Ubiquinone biosynthesis protein (COQ9), Chlorocebus sabaeus

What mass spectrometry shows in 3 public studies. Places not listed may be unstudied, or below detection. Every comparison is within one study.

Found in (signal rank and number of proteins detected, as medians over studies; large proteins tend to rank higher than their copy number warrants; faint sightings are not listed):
• Vero E6 cells (Chlorocebus sabaeus with Severe acute respiratory syndrome coronavirus 2) — no. 2700 of 5300 (2 studies, 2100 to 3300)
• COS-7 cells — no. 3600 of 7900 (1 study)
• Vero E6 cells — no. 3500 of 6100 (1 study)